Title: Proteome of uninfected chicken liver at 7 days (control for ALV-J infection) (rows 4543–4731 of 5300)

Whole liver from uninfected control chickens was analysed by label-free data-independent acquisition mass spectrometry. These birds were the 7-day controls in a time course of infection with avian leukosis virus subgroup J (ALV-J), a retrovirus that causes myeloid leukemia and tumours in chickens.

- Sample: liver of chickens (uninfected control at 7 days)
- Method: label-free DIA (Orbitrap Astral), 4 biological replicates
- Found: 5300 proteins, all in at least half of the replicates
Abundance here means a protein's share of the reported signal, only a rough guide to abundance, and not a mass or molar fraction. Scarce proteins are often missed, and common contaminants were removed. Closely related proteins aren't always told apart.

- GPC4 Glypican 4 [A0A8V0Z0Z0]	12 ppm
- KIAA1671 KIAA1671 [A0A8V0ZP38]	12 ppm
- CDH2 Cadherin-2 [P10288]	12 ppm, detected in 3 of 4
- ZDHHC4 Palmitoyltransferase [A0A8V0Z649]	12 ppm
- TRMT61A tRNA (adenine(58)-N(1))-methyltransferase catalytic subunit TRMT61A [A0A8V0YVI6]	12 ppm
- DDA1 DET1- and DDB1-associated protein 1 [Q5ZK14]	12 ppm, detected in 3 of 4
- HID1 HID1 domain containing [A0A8V1AJW8]	12 ppm
- NF2 Neurofibromin 2 [A0A8V0WZJ7]	12 ppm
- COQ10A Coenzyme Q10A [A0A8V1A3A3]	12 ppm
- A0A8V0X0Z1 Potassium channel tetramerization domain containing 12	12 ppm
- ERCC3 General transcription and DNA repair factor IIH helicase/translocase subunit XPB [Q5ZKK7]	12 ppm
- STARD5 StAR related lipid transfer domain containing 5 [F1NPH6]	12 ppm
- CYP3A4 Cytochrome P450 family 3 subfamily A member 4 [A0A8V0Z3F2]	12 ppm
- CHEK2 Checkpoint and tumor suppressor protein 2 [A1EAT1]	12 ppm
- SLC12A2 Solute carrier family 12 member 2 [A0A1D5PPU2]	12 ppm
- KIFAP3 Kinesin associated protein 3 [A0A1L1RRQ3]	12 ppm
- MTMR9LP Myotubularin phosphatase domain-containing protein [A0A8V0Z2K2]	12 ppm
- KDELR2 ER lumen protein-retaining receptor 2 [Q5ZKX9]	12 ppm
- Kifbp KIF-binding protein [Q5ZIL9]	12 ppm
- SLC25A17 Solute carrier family 25 member 17 [A0A8V0YHS7]	12 ppm
- CWC27 Spliceosome-associated protein CWC27 homolog [A0A1L1RWB5]	12 ppm
- PIGM GPI alpha-1,4-mannosyltransferase I, catalytic subunit [Q5F380]	12 ppm
- GIT1 G protein-coupled receptor kinase interacting ArfGAP 1 [A0A8V1AER5]	12 ppm
- MTM1 Myotubularin [A0A8V0YDK1]	12 ppm
- RFC2 Replication factor C subunit 2 [P53033]	12 ppm
- TARBP1 TAR (HIV-1) RNA binding protein 1 [A0A8V0XZY1]	12 ppm
- RBM7 RNA binding motif protein 7 [F1NGK7]	12 ppm
- UBAC1 Ubiquitin-associated domain-containing protein 1 [Q5ZJI9]	12 ppm
- EPB41L5 Band 4.1-like protein 5 [A0A8V0Z970]	12 ppm
- REL Proto-oncogene c-Rel [P16236]	12 ppm, detected in 3 of 4
- LUC7L LUC7 like [A0A8V0Z0F5]	12 ppm
- STK38 Serine/threonine kinase 38 [A0A8V0ZUD9]	12 ppm
- CMSS1 Cms1 ribosomal small subunit homolog (yeast) [A0A8V0XI86]	12 ppm
- ADAR Adenosine deaminase RNA specific [A0A8V1AB28]	12 ppm
- MRPS14 Mitochondrial ribosomal protein S14 [A0A8V0Y877]	12 ppm
- TRMU Mitochondrial tRNA-specific 2-thiouridylase 1 [Q5ZKW0]	12 ppm
- KBTBD8 Kelch repeat and BTB domain-containing protein 8 [A0A1D5PX74]	12 ppm, detected in 3 of 4
- TBCK TBC domain-containing protein kinase-like protein [Q5F361]	12 ppm
- EIF4E2 Eukaryotic translation initiation factor 4E family member 2 [A0A8V0YXC2]	12 ppm
- C10H15ORF48 Chromosome 10 open reading frame, human C15orf48 [A0A8V0YYX0]	11 ppm
- NAA38 Sm domain-containing protein [A0A1L1RKD7]	11 ppm
- HPF1 Histone PARylation factor 1 [A0A8V0Y6A5]	11 ppm
- PHAX Phosphorylated adapter RNA export protein [Q5ZLY0]	11 ppm, detected in 3 of 4
- LOC416147 Uncharacterized protein [A0A8V0XWP9]	11 ppm
- LOC776273 1-phosphatidylinositol 4,5-bisphosphate phosphodiesterase gamma [A0A8V0Y6G0]	11 ppm
- WBSCR22 Williams-Beuren syndrome chromosome region 22 [A0A8V1AKJ5]	11 ppm, detected in 3 of 4
- MAP3K20 M3K20 kinase [A0A3Q2TWZ8]	11 ppm
- A0A8V0X6G2 RING-type E3 ubiquitin transferase	11 ppm
- TYW5 tRNA wybutosine-synthesizing protein 5 [E1C7T6]	11 ppm
- LY75 Lymphocyte antigen 75 [A0A8V0ZHS7]	11 ppm, detected in 3 of 4
- SMARCC1 SWI/SNF related, matrix associated, actin dependent regulator of chromatin subfamily c member 1 [A0A8V1ADU0]	11 ppm
- PPP4R1 Protein phosphatase 4 regulatory subunit 1 [A0A8V0XA42]	11 ppm
- ERO1A ERO1-like protein alpha [A0A8V0YY13]	11 ppm
- TSPAN6 Tetraspanin [A0A8V0YZB5]	11 ppm
- BSDC1 BSD domain-containing protein 1 [Q5ZIK6]	11 ppm, detected in 3 of 4
- GSE1 Gse1 coiled-coil protein [A0A8V0XTN2]	11 ppm, detected in 3 of 4
- ABCC4 ATP binding cassette subfamily C member 4 [A0A165EAY6]	11 ppm
- PPM1F Protein phosphatase, Mg2+/Mn2+ dependent 1F [A0A8V0ZS02]	11 ppm
- KCTD12 Uncharacterized protein [A0A8V0X8Z8]	11 ppm
- PAXBP1 PAX3 and PAX7 binding protein 1 [A0A8V0Y5P8]	11 ppm
- SGTB Small glutamine rich tetratricopeptide repeat containing beta [A0A8V0YF56]	11 ppm
- NADSYN1 Glutamine-dependent NAD(+) synthetase [Q5ZMA6]	11 ppm
- SCAP Sterol regulatory element-binding protein cleavage-activating protein [A0A3Q2U846]	11 ppm, detected in 3 of 4
- CARMIL1 Capping protein regulator and myosin 1 linker 1 [A0A1D5P3Y7]	11 ppm
- MTFR1L Mitochondrial fission regulator [A0A8V0YSG9]	11 ppm
- VILL Villin like [A0A8V1A0T5]	11 ppm
- METTL16 RNA N(6)-adenosine-methyltransferase METTL16 [Q5ZIA0]	11 ppm
- INTS2 Integrator complex subunit 2 [Q5ZKU4]	11 ppm
- AWAT1 Acyltransferase [A0A8V0YVK6]	11 ppm
- NR2C1 Nuclear receptor subfamily 2, group C, member 1 [A0A8V0YAJ4]	11 ppm, detected in 3 of 4
- PPIL4 Peptidyl-prolyl cis-trans isomerase [A0A8V0XLP3]	11 ppm
- SMAD5 Mothers against decapentaplegic homolog 5 [Q56I99]	11 ppm
- FRY FRY microtubule binding protein [A0A8V0XTJ7]	11 ppm, detected in 2 of 4
- GTPBP3 GTP binding protein 3, mitochondrial [A0A8V1A9T2]	11 ppm
- RBM6 RNA binding motif protein 6 [A0A1D5PAD2]	11 ppm
- TCF25 Transcription factor 25 [A0A8V0Y0J9]	11 ppm
- DNAJC21 DnaJ heat shock protein family (Hsp40) member C21 [A0A8V0YLC8]	11 ppm
- TMPRSS6 Transmembrane serine protease 6 [A0A8V0YPR8]	11 ppm, detected in 3 of 4
- ITGA8 Integrin alpha-8 [P26009]	11 ppm, detected in 3 of 4
- MAN1A2 alpha-1,2-Mannosidase [A0A8V0ZR13]	11 ppm
- MAD1L1 Mitotic arrest deficient 1 like 1 [A0A8V0ZAT9]	11 ppm
- WWOX WW domain-containing oxidoreductase [Q5F389]	11 ppm
- IMP4 IMP4 homolog, U3 small nucleolar ribonucleoprotein [A0A8V0ZXP0]	11 ppm
- ZFYVE1 Zinc finger FYVE-type containing 1 [A0A8V0ZGY1]	11 ppm
- KPNA2 Importin subunit alpha [A0A1L1RX89]	11 ppm, detected in 3 of 4
- SPECC1L Cytospin-A [Q2KN97]	11 ppm
- RBM19 RNA binding motif protein 19 [A0A8V0X7Q9]	11 ppm
- ASH2L ASH2 like histone lysine methyltransferase complex subunit [A0A8V0Z4K7]	11 ppm
- CARD19 CARD domain-containing protein [A0A8V1A8J2]	11 ppm
- ARMC10 Armadillo repeat containing 10 [A0A8V0Y2S1]	11 ppm
- BPGM Phosphoglycerate mutase [A0A8V0YE67]	11 ppm
- HSPB9 Heat shock protein family B (small) member 9 [A0A8V0ZLR4]	11 ppm
- AFTPH Aftiphilin [A0A8V0YZK1]	11 ppm
- VPS33A Vacuolar protein sorting-associated protein 33A [A0A8V0ZXT5]	11 ppm
- ADAL Adenosine deaminase like [A0A8V0ZVG9]	11 ppm
- POLR2I RNA polymerase II subunit I [A0A8V0XDJ8]	11 ppm
- TFB1M rRNA adenine N(6)-methyltransferase [A0A8V0XMX4]	11 ppm
- ABI3 ABI family member 3 [A0A8V0ZXU1]	11 ppm, detected in 3 of 4
- TGFBRAP1 Transforming growth factor beta receptor associated protein 1 [A0A8V0YJ42]	11 ppm
- CBWD1 COBW domain containing 1 [A0A8V0YA86]	11 ppm
- CDK1 Cyclin-dependent kinase 1 [P13863]	11 ppm, detected in 3 of 4
- RIC8A Chaperone Ric-8A [Q5ZL77]	11 ppm
- OASL 2'-5' oligoadenylate synthase [A0A8V1A4X0]	11 ppm
- RILP Rab interacting lysosomal protein [A0A8V1AHN5]	11 ppm
- PTPN9 protein-tyrosine-phosphatase [A0A8V0ZCL0]	11 ppm
- EXD2 Exonuclease 3'-5' domain containing 2 [A0A8V0Z6W7]	11 ppm
- A0A8V1A7B7 Large ribosomal subunit protein mL54	11 ppm
- LARP7 La-related protein 7 [A0A8V0XBH7]	11 ppm
- QRICH1 Glutamine rich 1 [A0A1D5PB96]	11 ppm
- THEMIS2 CABIT domain-containing protein [A0A8V0YGP8]	11 ppm
- MED23 Mediator of RNA polymerase II transcription subunit 23 [A0A8V0XLP4]	11 ppm
- EPB41L3 Erythrocyte membrane protein band 4.1 like 3 [A0A8V0X2U9]	11 ppm, detected in 3 of 4
- KCNB2 Potassium voltage-gated channel subfamily B member 2 [A0A1D5PI98]	11 ppm, detected in 3 of 4
- C5orf24 Chromosome 5 open reading frame 24 [A0A8V0YCF8]	11 ppm, detected in 3 of 4
- FYB1 FYN binding protein 1 [A0A8V0YDZ2]	11 ppm, detected in 3 of 4
- FAM129B Niban apoptosis regulator 2 [A0A8V1AM04]	11 ppm
- FBXW11 F-box and WD repeat domain containing 11 [A0A1D5NYD3]	11 ppm
- SLC25A19 Mitochondrial thiamine pyrophosphate carrier [A0A8V1ALS9]	11 ppm
- LOC107056139 CN hydrolase domain-containing protein [A0A8V0XTE5]	11 ppm, detected in 3 of 4
- CYP2H2 Cytochrome P450 2H2 [P20678]	11 ppm
- TBC1D8B TBC1 domain family member 8B [F1NGZ2]	11 ppm
- VANGL1 Vang-like protein [A0A8V1A2W4]	11 ppm, detected in 3 of 4
- ITIH5 Inter-alpha-trypsin inhibitor heavy chain 5 [A0A8V0XQ82]	11 ppm
- MIEF1 Mitochondrial elongation factor 1 [A0A8V0YMJ7]	11 ppm
- HNF1A Hepatocyte nuclear factor 1-alpha [Q90867]	11 ppm
- FAM188A Ubiquitin carboxyl-terminal hydrolase MINDY [A0A8V0XHJ6]	11 ppm
- HMG20A High mobility group protein 20A [Q5ZKF4]	11 ppm
- PXK PX domain containing serine/threonine kinase like [A0A3Q2U3Q2]	11 ppm
- TRIM65 Tripartite motif containing 65 [A0A8V1AQ52]	11 ppm
- LOC100857512 Protein kinase domain-containing protein [A0A8V1AG70]	11 ppm
- LOC107051636 Gag polyprotein [A0A8V0YA35]	11 ppm, detected in 2 of 4
- REXO4 RNA exonuclease 4 [A0A8V1AHV0]	11 ppm
- POMGNT1 Protein O-linked-mannose beta-1,2-N-acetylglucosaminyltransferase [A0A8V0ZYN6]	11 ppm
- XXYLT1 Xyloside xylosyltransferase 1 [A0A3Q2TS11]	11 ppm
- AHR1A Aryl hydrocarbon receptor [A0A8V0XH72]	11 ppm
- BGN Asporin [E1BT96]	11 ppm
- PI4K2B Phosphatidylinositol 4-kinase type 2-beta [Q5ZIK0]	11 ppm, detected in 3 of 4
- TRIM47 Tripartite motif-containing protein 47 [A0A8V1ANT4]	11 ppm
- PYROXD1 Pyridine nucleotide-disulfide oxidoreductase domain-containing protein 1 [A0A8V0YNN2]	11 ppm
- CFDP1 Craniofacial development protein 1 [Q75QI0]	11 ppm
- AMFR Autocrine motility factor receptor [F1NBB7]	11 ppm
- PAK4 non-specific serine/threonine protein kinase [A0A8V0XW80]	11 ppm
- PPP1R37 Protein phosphatase 1 regulatory subunit 37 [A0A8V0Y3X1]	11 ppm, detected in 3 of 4
- LOC100858626 Zinc finger AN1-type containing 2B [A0A8V0ZK03]	11 ppm
- TBC1D1 TBC1 domain family member 1 [A0A8V0YRU6]	11 ppm
- RPP38 Ribonuclease P/MRP subunit p38 [A0A8V0X6N5]	10 ppm
- NAA35 N-alpha-acetyltransferase 35, NatC auxiliary subunit [Q5ZHV2]	10 ppm
- IDUA Iduronidase, alpha-L- [A0A8V0YKG1]	10 ppm
- TES Testin [Q90YH9]	10 ppm
- A0A8V0XMN9 RING-type domain-containing protein	10 ppm
- INTS4 Integrator complex subunit 4 [A0A8V0XEA1]	10 ppm
- UPP1 Uridine phosphorylase [A0A8V0X0J3]	10 ppm
- B3GLCT Beta 3-glucosyltransferase [A0A8V0XMA2]	10 ppm
- KLHDC4 Kelch domain containing 4 [A0A8V0XWQ7]	10 ppm
- CD180 CD180 molecule [A0A8V0Y0Q6]	10 ppm, detected in 2 of 4
- CPSF1 Cleavage and polyadenylation specific factor 1 [A0A8V0Y0I1]	10 ppm
- LCLAT1 Lysocardiolipin acyltransferase 1 [Q5F3X0]	10 ppm, detected in 3 of 4
- TLE1 TLE family member 1, transcriptional corepressor [A0A1D5P5C3]	10 ppm, detected in 3 of 4
- MRM1 rRNA methyltransferase 1, mitochondrial [A0A8V1AB93]	10 ppm
- NOL7 Nucleolar protein 7 [A0A8V0XYK3]	10 ppm
- TYRO3 Tyrosine-protein kinase receptor TYRO3 [Q98949]	10 ppm, detected in 3 of 4
- PTPN2 Tyrosine-protein phosphatase non-receptor type [A0A8V0X771]	10 ppm
- RAB22A RAB22A, member RAS onco family [Q5ZLB8]	10 ppm
- SSBP3 Single-stranded DNA-binding protein 3 [Q98948]	10 ppm
- CYBB Cytochrome b-245 heavy chain [A0A8V0X3V9]	10 ppm, detected in 3 of 4
- RBFOX2 RNA binding protein fox-1 homolog 2 [A0A8V0YJN5]	10 ppm
- ARL9 ADP ribosylation factor like GTPase 9 [A0A8V0XLE9]	10 ppm
- SLC39A11 Zinc transporter ZIP11 [A0A8V1AD45]	10 ppm
- NAAA N-acylethanolamine-hydrolyzing acid amidase [A0A8V0XG57]	10 ppm
- RHBDF1 Inactive rhomboid protein [A0A3Q2TSP2]	10 ppm
- LUZP1 Leucine zipper protein 1 [A0A8V0YPS1]	10 ppm
- SH3GLB2 Endophilin-B2 [Q5ZJ81]	10 ppm, detected in 3 of 4
- PALD1 Paladin [Q8JHZ8]	10 ppm
- FGFR1OP2 FGFR1 oncogene partner 2 homolog [Q5ZKJ4]	10 ppm
- L-PGDS Prostaglandin-H2 D-isomerase [Q8QFM7]	10 ppm
- HAX1 HCLS1 associated protein X-1 [A0A8V1ADJ7]	10 ppm
- PARG poly(ADP-ribose) glycohydrolase [A0A8V0YA90]	10 ppm
- HS2ST1 Heparan sulfate 2-O-sulfotransferase 1 [Q76KB1]	10 ppm
- FAM32A Family with sequence similarity 32 member A [A0A8V1AE24]	10 ppm, detected in 2 of 4
- HEATR3 HEAT repeat containing 3 [A0A8V1A4L3]	10 ppm
- CCNL1 Cyclin-L1 [A0A8V0X2N2]	10 ppm, detected in 3 of 4
- RAPGEF1 Rap guanine nucleotide exchange factor 1 [A0A8V1A883]	10 ppm
- UBL7 Ubiquitin like 7 [A0A8V0ZGS4]	10 ppm
- NEK6 NEK6-subfamily protein kinase [A0A8V1AAW9]	10 ppm, detected in 3 of 4
- MLXIPL MLX interacting protein like [A0A8V1ADH3]	10 ppm
- DMTN Dematin actin binding protein [A0A8V0Z6M8]	10 ppm, detected in 3 of 4
- LIG1 DNA ligase 1 [A0A8V0XPV3]	10 ppm, detected in 3 of 4
- SH3BP1 SH3 domain binding protein 1 [A0A8V0YMG6]	10 ppm
- DNAJC12 DnaJ heat shock protein family (Hsp40) member C12 [E1C6F1]	10 ppm